Oryza sativa Os05g0100800 (Os05g0100800 protein)

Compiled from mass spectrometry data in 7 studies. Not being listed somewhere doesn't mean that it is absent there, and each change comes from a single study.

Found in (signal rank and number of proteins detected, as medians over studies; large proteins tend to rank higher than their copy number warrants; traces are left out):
seed	#580 of 6000 (1 study)
cultured cells	#550 of 1900 (1 study)
leaf	#1200 of 7700 (4 studies, 860 to 6600)
shoot (Oryza sativa with Rhizoctonia solani)	#1600 of 4300 (1 study)
shoot	#1800 of 4300 (1 study)
seedling	#1900 of 4200 (1 study)

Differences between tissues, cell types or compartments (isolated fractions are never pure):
seed vs leaf [Oryza sativa]: 3.1x higher (n=3)